Title: Whirlin (Whrn), Mus musculus

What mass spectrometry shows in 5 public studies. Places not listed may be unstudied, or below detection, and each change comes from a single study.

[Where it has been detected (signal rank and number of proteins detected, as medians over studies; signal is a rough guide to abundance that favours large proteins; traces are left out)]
- brain | rank 4800 of 9400 (3 studies, 4000 to 6600)
- retina | rank 5000 of 7300 (1 study)
- cerebral cortex | rank 5500 of 8600 (1 study)